**C6SXN0 – Uncharacterized protein in Glycine max**

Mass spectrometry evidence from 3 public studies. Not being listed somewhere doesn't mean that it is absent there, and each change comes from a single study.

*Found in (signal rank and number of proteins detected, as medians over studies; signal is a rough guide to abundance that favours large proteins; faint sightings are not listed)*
* alternative protein food [no. 890 of 4300 (1 study)]
* leaf [no. 750 of 1800 (1 study)]
* seed [no. 1700 of 3500 (1 study)]